## cifR (CifR) in Pseudomonas aeruginosa

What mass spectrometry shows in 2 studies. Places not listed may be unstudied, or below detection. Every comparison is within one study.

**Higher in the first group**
• 10 µM D3 vs DMSO — Pseudomonas aeruginosa PAO1 cells — 1.5x (n=4)

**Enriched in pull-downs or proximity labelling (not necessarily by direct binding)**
• heme probe IW02 vs DMSO — probe-labelled, biotin-enriched proteins from Pseudomonas aeruginosa PAO1 cells — 2.4x (n=4)
• 100 µM D3 probe enrichment vs DMSO — streptavidin enrichments of D3 probe-labelled proteins from Pseudomonas aeruginosa PAO1 cells — 2.6x (n=4)